# 4-HDHA

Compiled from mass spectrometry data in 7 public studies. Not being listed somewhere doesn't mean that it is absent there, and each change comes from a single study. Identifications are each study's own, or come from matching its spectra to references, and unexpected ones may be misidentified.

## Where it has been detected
- blood plasma (Homo sapiens) [3 studies]
- blood serum (Mus musculus) [3 studies]
- feces (Homo sapiens) [1 study]
- liver (Mus musculus) [1 study]

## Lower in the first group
- tx-j Atp7b mutant (Wilson disease model) vs C3H control, in liver of 16-week-old C3H mice: 5.4× (n=12)